Title: hdd1 (5'-deoxynucleotidase hdd1), Schizosaccharomyces pombe

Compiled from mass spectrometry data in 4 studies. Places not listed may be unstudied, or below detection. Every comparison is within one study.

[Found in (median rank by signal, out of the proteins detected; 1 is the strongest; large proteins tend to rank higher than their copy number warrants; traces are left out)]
cultured cells  no. 980 of 2400 (3 studies, 930 to 2400)

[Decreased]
thiamine (5 h, slp1 repression) vs 0 h — fission yeast p41-nmt1:slp1 cells grown in EMM — 1.6-fold (n=4)
thiamine (6 h, slp1 repression) vs 0 h — fission yeast p41-nmt1:slp1 cells grown in EMM — 1.9-fold (n=4)
phosphate-free medium for 4 h vs before starvation — Schizosaccharomyces pombe whole-cell lysates — 1.3-fold
phosphate-free medium for 8 h vs before starvation — Schizosaccharomyces pombe whole-cell lysates — 1.5-fold
phosphate-free medium for 12 h vs before starvation — Schizosaccharomyces pombe whole-cell lysates — 2-fold
phosphate-free medium for 24 h vs before starvation — Schizosaccharomyces pombe whole-cell lysates — 2.9-fold